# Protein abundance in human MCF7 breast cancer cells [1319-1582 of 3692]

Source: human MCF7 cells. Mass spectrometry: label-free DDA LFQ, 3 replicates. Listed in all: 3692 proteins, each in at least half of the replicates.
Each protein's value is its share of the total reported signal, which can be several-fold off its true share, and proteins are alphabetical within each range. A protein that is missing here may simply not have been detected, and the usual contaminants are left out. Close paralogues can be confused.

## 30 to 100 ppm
Gene	Description
ABCD3	ATP-binding cassette sub-family D member 3
ABHD12	Lysophosphatidylserine lipase ABHD12
ACBD3	Golgi resident protein GCP60
ADI1	Acireductone dioxygenase
ADPGK	ADP-dependent glucokinase
ADSS2	Adenylosuccinate synthetase isozyme 2
AK3	GTP:AMP phosphotransferase AK3, mitochondrial
AK4	Adenylate kinase 4, mitochondrial
ALDH16A1	Aldehyde dehydrogenase family 16 member A1
ALDH1B1	Aldehyde dehydrogenase X, mitochondrial
ALDH3A2	Aldehyde dehydrogenase family 3 member A2
ALDH4A1	Delta-1-pyrroline-5-carboxylate dehydrogenase, mitochondrial
ALDH9A1	4-trimethylaminobutyraldehyde dehydrogenase
ARF5	ADP-ribosylation factor 5
ARF6	ADP-ribosylation factor 6
ARL8A	ADP-ribosylation factor-like protein 8A
ARPC1A	Actin-related protein 2/3 complex subunit 1A
ARPC5	Actin-related protein 2/3 complex subunit 5
ATP13A1	Endoplasmic reticulum transmembrane helix translocase
ATP6V0D1	V-type proton ATPase subunit d 1
ATP6V1B2	V-type proton ATPase subunit B, brain isoform
B2M	Beta-2-microglobulin
BAZ1B	Tyrosine-protein kinase BAZ1B
BID	BH3-interacting domain death agonist
BOP1	Ribosome biogenesis protein BOP1
BTF3L4	Transcription factor BTF3 homolog 4
CAPG	Macrophage-capping protein
CCDC124	Coiled-coil domain-containing protein 124
CCDC86	Coiled-coil domain-containing protein 86
CD47	Leukocyte surface antigen CD47
CEBPZ	CCAAT/enhancer-binding protein zeta
CELF1	CUGBP Elav-like family member 1
CELSR2	Cadherin EGF LAG seven-pass G-type receptor 2
CGN	Cingulin
CHCHD2/CHCHD2P9	Coiled-coil-helix-coiled-coil-helix domain-containing protein 2
CHERP	Calcium homeostasis endoplasmic reticulum protein
CHMP1A	Charged multivesicular body protein 1a
CHMP4B	Charged multivesicular body protein 4b
CLPB	Mitochondrial disaggregase
CMYA5	Cardiomyopathy-associated protein 5
COPG2	Coatomer subunit gamma-2
COPS2	COP9 signalosome complex subunit 2
COPS4	COP9 signalosome complex subunit 4
COPZ1	Coatomer subunit zeta-1
COX17	Cytochrome c oxidase copper chaperone
CSK	Tyrosine-protein kinase CSK
CSTF1	Cleavage stimulation factor subunit 1
CSTF3	Cleavage stimulation factor subunit 3
CTBP1	C-terminal-binding protein 1
CUL4B	Cullin-4B
CYB5A	Cytochrome b5
CYRIB	CYFIP-related Rac1 interactor B
DAP3	Small ribosomal subunit protein mS29
DDAH2	Putative hydrolase DDAH2
DERL1	Derlin-1
DHRS4/DHRS4L2	Dehydrogenase/reductase SDR family member 4
DHX30	ATP-dependent RNA helicase DHX30
DIDO1	Death-inducer obliterator 1
DNAJC11	DnaJ homolog subfamily C member 11
DNAJC3	DnaJ homolog subfamily C member 3
DNM1L	Dynamin-1-like protein
DPM1	Dolichol-phosphate mannosyltransferase subunit 1
DRG1	Developmentally-regulated GTP-binding protein 1
DYNC1LI2	Cytoplasmic dynein 1 light intermediate chain 2
EBNA1BP2	Probable rRNA-processing protein EBP2
ECI1	Enoyl-CoA delta isomerase 1, mitochondrial
EIF4E	Eukaryotic translation initiation factor 4E
EMC2	ER membrane protein complex subunit 2
EPS15L1	Epidermal growth factor receptor substrate 15-like 1
EPS8L2	Epidermal growth factor receptor kinase substrate 8-like protein 2
ERGIC1	Endoplasmic reticulum-Golgi intermediate compartment protein 1
EXOSC10	Exosome complex component 10
FABP5	Fatty acid-binding protein 5
FIP1L1	Pre-mRNA 3'-end-processing factor FIP1
FKBP8	Peptidyl-prolyl cis-trans isomerase FKBP8
G3BP2	Ras GTPase-activating protein-binding protein 2
GAPVD1	GTPase-activating protein and VPS9 domain-containing protein 1
GBA1	Lysosomal acid glucosylceramidase
GLRX5	Glutaredoxin-related protein 5, mitochondrial
GLS	Glutaminase kidney isoform, mitochondrial
GNPNAT1	Glucosamine 6-phosphate N-acetyltransferase
GNS	N-acetylglucosamine-6-sulfatase
GOLGA2	Golgin subfamily A member 2
GOT1	Aspartate aminotransferase, cytoplasmic
GSS	Glutathione synthetase
HAT1	Histone acetyltransferase type B catalytic subunit
HEBP1	Heme-binding protein 1
HIBADH	3-hydroxyisobutyrate dehydrogenase, mitochondrial
HINT2	Adenosine 5'-monophosphoramidase HINT2
HM13	Signal peptide peptidase
HSD17B12	Very-long-chain 3-oxoacyl-CoA reductase
IDH3B	Isocitrate dehydrogenase [NAD] subunit beta, mitochondrial
IDI1	Isopentenyl-diphosphate Delta-isomerase 1
IK	Protein Red
ILVBL	2-hydroxyacyl-CoA lyase 2
IMUP	Immortalization up-regulated protein
IST1	IST1 homolog
ITGA2	Integrin alpha-2
IVD	Isovaleryl-CoA dehydrogenase, mitochondrial
KGD4	Alpha-ketoglutarate dehydrogenase component 4
KPNA1	Importin subunit alpha-5
KPNA3	Importin subunit alpha-4
L1RE1	LINE-1 retrotransposable element ORF1 protein
LAMP2	Lysosome-associated membrane glycoprotein 2
LIG1	DNA ligase 1
LIMA1	LIM domain and actin-binding protein 1
LSM14B	Protein LSM14 homolog B
LYAR	Cell growth-regulating nucleolar protein
M6PR	Cation-dependent mannose-6-phosphate receptor
MAP7	Ensconsin
MAPK3	Mitogen-activated protein kinase 3
ME1	NADP-dependent malic enzyme
MEAF6	Chromatin modification-related protein MEAF6
MRE11	Double-strand break repair protein MRE11
MRPL37	Large ribosomal subunit protein mL37
MRPL46	Large ribosomal subunit protein mL46
MRPS27	Small ribosomal subunit protein mS27
MRPS28	Small ribosomal subunit protein bS1m
MRPS7	Small ribosomal subunit protein uS7m
MTHFD1L	Monofunctional C1-tetrahydrofolate synthase, mitochondrial
MVP	Major vault protein
MYCBP	c-Myc-binding protein
MYO5C	Unconventional myosin-Vc
NAA10	N-alpha-acetyltransferase 10
NAA50	N-alpha-acetyltransferase 50
NCAPD2	Condensin complex subunit 1
NCBP3	Nuclear cap-binding protein subunit 3
NCKAP1	Nck-associated protein 1
NDUFA2	NADH dehydrogenase [ubiquinone] 1 alpha subcomplex subunit 2
NDUFA4	Cytochrome c oxidase subunit NDUFA4
NDUFA5	NADH dehydrogenase [ubiquinone] 1 alpha subcomplex subunit 5
NDUFB9	NADH dehydrogenase [ubiquinone] 1 beta subcomplex subunit 9
NEDD8	Ubiquitin-like protein NEDD8
NHP2	H/ACA ribonucleoprotein complex subunit 2
NIFK	MKI67 FHA domain-interacting nucleolar phosphoprotein
NMT1	Glycylpeptide N-tetradecanoyltransferase 1
NOP16	Nucleolar protein 16
NPLOC4	Nuclear protein localization protein 4 homolog
NSUN4	5-cytosine rRNA methyltransferase NSUN4
NT5DC1	5'-nucleotidase domain-containing protein 1
NUCB2	Nucleobindin-2
NUFIP2	FMR1-interacting protein NUFIP2
NUP133	Nuclear pore complex protein Nup133
NUP160	Nuclear pore complex protein Nup160
NUP214	Nuclear pore complex protein Nup214
NUP50	Nuclear pore complex protein Nup50
NUP98	Nuclear pore complex protein Nup98-Nup96
NXF1	Nuclear RNA export factor 1
OGFR	Opioid growth factor receptor
OXSR1	Serine/threonine-protein kinase OSR1
P4HA1	Prolyl 4-hydroxylase subunit alpha-1
PAFAH1B1	Platelet-activating factor acetylhydrolase IB subunit beta
PAK4	Serine/threonine-protein kinase PAK 4
PAM16	Mitochondrial import inner membrane translocase subunit TIM16
PCYT1A	Choline-phosphate cytidylyltransferase A
PDLIM5	PDZ and LIM domain protein 5
PDS5B	Sister chromatid cohesion protein PDS5 homolog B
PELP1	Proline-, glutamic acid- and leucine-rich protein 1
PEX11B	Peroxisomal membrane protein 11B
PFAS	Phosphoribosylformylglycinamidine synthase
PFDN1	Prefoldin subunit 1
PFDN2	Prefoldin subunit 2
PHF5A	PHD finger-like domain-containing protein 5A
PKP3	Plakophilin-3
PLAA	Phospholipase A-2-activating protein
POLR2A	DNA-directed RNA polymerase II subunit RPB1
PPP1R14B	Protein phosphatase 1 regulatory subunit 14B
PPP1R7	Protein phosphatase 1 regulatory subunit 7
PPP2CA/PPP2CB	Serine/threonine-protein phosphatase 2A catalytic subunit alpha isoform
PPP2R2A	Serine/threonine-protein phosphatase 2A 55 kDa regulatory subunit B alpha isoform
PPP3CA/PPP3CB	Protein phosphatase 3 catalytic subunit alpha
PPP6C	Serine/threonine-protein phosphatase 6 catalytic subunit
PPP6R2	Serine/threonine-protein phosphatase 6 regulatory subunit 2
PRKACA	cAMP-dependent protein kinase catalytic subunit alpha
PRPS1	Ribose-phosphate pyrophosphokinase 1
PSIP1	PC4 and SFRS1-interacting protein
PSMB5	Proteasome subunit beta type-5
PSMD10	26S proteasome non-ATPase regulatory subunit 10
PSMD14	26S proteasome non-ATPase regulatory subunit 14
PSME3	Proteasome activator complex subunit 3
PTBP3	Polypyrimidine tract-binding protein 3
PTCD3	Small ribosomal subunit protein mS39
PYCR1	Pyrroline-5-carboxylate reductase 1, mitochondrial
PYM1	Partner of Y14 and mago
RAB3D	Ras-related protein Rab-3D
RABGAP1	Rab GTPase-activating protein 1
RAD50	DNA repair protein RAD50
RALB	Ras-related protein Ral-B
RAP2C	Ras-related protein Rap-2c
RBM15	RNA-binding protein 15
RBM17	Splicing factor 45
RDH11	Retinol dehydrogenase 11
RHOT2	Mitochondrial Rho GTPase 2
RMDN1	Regulator of microtubule dynamics protein 1
RNF114	E3 ubiquitin-protein ligase RNF114
RNF20	E3 ubiquitin-protein ligase BRE1A
RNPS1	RNA-binding protein with serine-rich domain 1
RPL7L1	Ribosomal protein uL30-like
RPRD2	Regulation of nuclear pre-mRNA domain-containing protein 2
RRP1	Ribosomal RNA processing protein 1 homolog A
RRP1B	Ribosomal RNA processing protein 1 homolog B
RUFY1	RUN and FYVE domain-containing protein 1
S100A14	Protein S100-A14
S100P	Protein S100-P
SAMM50	Sorting and assembly machinery component 50 homolog
SCAMP2	Secretory carrier-associated membrane protein 2
SCAMP3	Secretory carrier-associated membrane protein 3
SCD	Stearoyl-CoA desaturase
SCFD1	Sec1 family domain-containing protein 1
SDF2	Stromal cell-derived factor 2
SDF4	45 kDa calcium-binding protein
SDHB	Succinate dehydrogenase [ubiquinone] iron-sulfur subunit, mitochondrial
SEPTIN8	Septin-8
SGPL1	Sphingosine-1-phosphate lyase 1
SHTN1	Shootin-1
SIN3A	Paired amphipathic helix protein Sin3a
SLTM	SAFB-like transcription modulator
SMARCD2	SWI/SNF-related matrix-associated actin-dependent regulator of chromatin subfamily D member 2
SNX2	Sorting nexin-2
SPINT2	Kunitz-type protease inhibitor 2
SQLE	Squalene monooxygenase
SQOR	Sulfide:quinone oxidoreductase, mitochondrial
SRI	Sorcin
SRPRA	Signal recognition particle receptor subunit alpha
SRRM1	Serine/arginine repetitive matrix protein 1
SSR1	Translocon-associated protein subunit alpha
STAT3	Signal transducer and activator of transcription 3
STOM	Stomatin
STRBP	Spermatid perinuclear RNA-binding protein
SUMF2	Inactive C-alpha-formylglycine-generating enzyme 2
SUPT6H	Transcription elongation factor SPT6
SYMPK	Symplekin
TBL3	Transducin beta-like protein 3
TCEA1	Transcription elongation factor A protein 1
TFAM	Transcription factor A, mitochondrial
TFF1	Trefoil factor 1
THUMPD1	THUMP domain-containing protein 1
TIAL1	Nucleolysin TIAR
TIMM44	Mitochondrial import inner membrane translocase subunit TIM44
TIMM9	Mitochondrial import inner membrane translocase subunit Tim9
TJP2	Tight junction protein 2
TOMM22	Mitochondrial import receptor subunit TOM22 homolog
TPBG	Trophoblast glycoprotein
TPM2	Tropomyosin beta chain
TPX2	Targeting protein for Xklp2
TRIP6	Thyroid receptor-interacting protein 6
TTC1	Tetratricopeptide repeat protein 1
TXLNA	Alpha-taxilin
TXNL1	Thioredoxin-like protein 1
UBA6	Ubiquitin-like modifier-activating enzyme 6
UBE2K	Ubiquitin-conjugating enzyme E2 K
UBXN4	UBX domain-containing protein 4
UFL1	E3 UFM1-protein ligase 1
UFM1	Ubiquitin-fold modifier 1
USP39	Ubiquitin carboxyl-terminal hydrolase 39
USP9X	Ubiquitin carboxyl-terminal hydrolase 9X
VIRMA	Protein virilizer homolog
VMP1	Vacuole membrane protein 1
WBP11	WW domain-binding protein 11
WDR5	WD repeat-containing protein 5
YTHDF3	YTH domain-containing family protein 3
ZC3H15	Zinc finger CCCH domain-containing protein 15
ZFR	Zinc finger RNA-binding protein
ZNF207	BUB3-interacting and GLEBS motif-containing protein ZNF207